Title: ppaC (Inorganic pyrophosphatase, manganese-dependent) in Methanococcus maripaludis

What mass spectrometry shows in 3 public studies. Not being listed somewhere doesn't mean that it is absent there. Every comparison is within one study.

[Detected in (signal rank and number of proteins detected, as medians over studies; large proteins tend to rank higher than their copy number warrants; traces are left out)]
* cultured cells | #320 of 730 (3 studies, 320 to 380)
* cultured cells (Methanococcus maripaludis with Desulfovibrio vulgaris) | #1200 of 3000 (1 study)

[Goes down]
* HR2 coculture sample 1000 vs ancestral coculture — syntrophic coculture of Methanococcus maripaludis and Desulfovibrio vulgaris — 1.6-fold (n=5)